# Sphingolipid panel in mouse choroid/RPE on a control amino acid diet

The choroid and retinal pigment epithelium at the back of the eye were dissected from adult male wild-type C57BL/6J mice fed a defined control amino acid diet. Extracts were measured with a targeted panel covering sphingoid bases, ceramides, dihydroceramides, hexosyl- and lactosylceramides, sphingomyelins and deoxysphingolipids. Deoxysphingolipids form when serine palmitoyltransferase condenses palmitoyl-CoA with alanine instead of serine.

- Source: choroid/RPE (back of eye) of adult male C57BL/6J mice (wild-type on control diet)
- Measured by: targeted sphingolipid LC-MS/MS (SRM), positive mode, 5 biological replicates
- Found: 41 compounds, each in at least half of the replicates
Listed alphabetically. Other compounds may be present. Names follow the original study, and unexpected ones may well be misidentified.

- 1-Deoxysphinganine
- Cer 18:0;O/18:0
- Cer 18:0;O/20:0
- Cer 18:0;O/22:0
- Cer 18:0;O2/16:0
- Cer 18:0;O2/18:0
- Cer 18:0;O2/20:0
- Cer 18:0;O2/22:0
- Cer 18:0;O2/23:0
- Cer 18:0;O2/24:0
- Cer 18:0;O2/24:1
- Cer 18:1;O2/16:0
- Cer 18:1;O2/18:0
- Cer 18:1;O2/20:0
- Cer 18:1;O2/22:0
- Cer 18:1;O2/24:0
- Cer 18:1;O2/24:1
- HexCer 18:1;O2/16:0
- HexCer 18:1;O2/18:0
- HexCer 18:1;O2/20:0
- HexCer 18:1;O2/22:0
- HexCer 18:1;O2/24:0
- HexCer 18:1;O2/24:1
- LacCer 18:1;O2/16:0
- LacCer 18:1;O2/18:0
- LacCer 18:1;O2/20:0
- LacCer 18:1;O2/22:0
- LacCer 18:1;O2/24:0
- LacCer 18:1;O2/24:1
- SM 14:0;O2
- SM 16:0;O2
- SM 18:0;O2
- SM 18:1;O2
- SM 20:0;O2
- SM 20:1;O2
- SM 22:0;O2
- SM 22:1;O2
- SM 24:0;O2
- SM 24:1;O2
- Sphinganine
- Sphingosine

This is a fixed targeted panel, so the list covers the species chosen for measurement and not the full sphingolipid content of the tissue. It includes canonical ceramides and their glycosylated and phosphocholine derivatives alongside 1-deoxysphinganine and 1-deoxydihydroceramides.